Bacillus subtilis yccK Uncharacterized oxidoreductase YccK [P46905]

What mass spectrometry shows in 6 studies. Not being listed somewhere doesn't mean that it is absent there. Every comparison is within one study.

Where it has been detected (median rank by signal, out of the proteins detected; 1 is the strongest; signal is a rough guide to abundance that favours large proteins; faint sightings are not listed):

• spores and germinating cells: rank 180 of 1500 (1 study)
• spores: rank 250 of 1300 (1 study)
• cultured cells: rank 870 of 1700 (2 studies, 370 to 1400)
• pellicle biofilm: rank 1100 of 2500 (1 study)

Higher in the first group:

• Bacillus subtilis PY79 cells with clean deletion of rsbRA-rsbS and all other stressosome components; 3% ethanol (60 min) vs untreated, in stressosome deletion strain: quantified only in Deletion ethanol (n=3)
• Bacillus subtilis PY79 cells with stop codons in rsbRA and rsbS and deletion of other stressosome components; 3% ethanol (60 min) vs untreated, in rsbRA/rsbS stop-codon strain: quantified only in Stop ethanol (n=3)
• Bacillus subtilis 168 cells grown in LB; transition phase vs late exponential phase, wild type: 2.8-fold (n=4)
• Bacillus subtilis 168 cells grown in LB; transition phase vs late exponential phase, ymcA deletion: 3.5-fold (n=4)
• Bacillus subtilis 168 cells grown in LB; transition phase vs late exponential phase, (p)ppGpp0 mutant: 2.4-fold (n=4)
• pellicle biofilm of Bacillus subtilis NCIB 3610; 20 h vs 8 h of biofilm growth: 3.8-fold (n=3)
• pellicle biofilm of Bacillus subtilis NCIB 3610; 32 h vs 8 h of biofilm growth: 3-fold (n=3)